## Danio rerio All-trans-retinyl ester 13-cis isomerohydrolase (rpe65b)

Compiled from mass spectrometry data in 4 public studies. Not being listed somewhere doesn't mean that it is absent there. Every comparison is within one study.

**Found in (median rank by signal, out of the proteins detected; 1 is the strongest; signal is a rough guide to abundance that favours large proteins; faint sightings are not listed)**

- PAC2 cells  no. 210 of 6400 (1 study)
- larva  no. 950 of 6000 (1 study)
- embryo  no. 2700 of 7700 (1 study)
- larval trunk  no. 3000 of 5700 (1 study)

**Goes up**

- day 14 (stationary phase) vs day 8 (exponential phase) — zebrafish PAC2 embryonic cell line cultured cells — 2.2× (n=4)
- day 28 (late stationary phase) vs day 4 (early exponential phase) — zebrafish PAC2 embryonic cell line cultured cells — 3.7× (n=3)
- day 18 (early stationary phase) vs day 7 (mid-exponential phase) — zebrafish PAC2 embryonic cell line cultured cells — 2.8× (n=3)